**JEQ12_015566 (Gamma-glutamylcyclotransferase) in Ovis aries [A0A836A569]**

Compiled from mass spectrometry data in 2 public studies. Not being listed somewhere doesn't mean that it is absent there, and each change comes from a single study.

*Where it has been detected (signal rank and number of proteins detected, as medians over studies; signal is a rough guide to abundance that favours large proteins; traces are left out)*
  liver: #1200 of 4800 (1 study)

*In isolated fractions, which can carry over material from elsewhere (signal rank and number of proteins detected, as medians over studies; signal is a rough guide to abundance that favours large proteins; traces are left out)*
  amniotic epithelial cells, microvesicle-depleted culture medium: #240 of 2100 (1 study)
  amniotic epithelial cells, culture medium: #420 of 2400 (1 study)